**Neurospora crassa adk-1 – Adenylate kinase**

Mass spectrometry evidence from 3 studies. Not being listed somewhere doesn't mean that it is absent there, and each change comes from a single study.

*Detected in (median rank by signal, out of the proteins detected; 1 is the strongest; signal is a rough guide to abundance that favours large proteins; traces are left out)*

- mycelium: #290 of 3600 (1 study)
- conidia: #290 of 3600 (1 study)
- cultured cells: #280 of 3200 (2 studies, 270 to 300)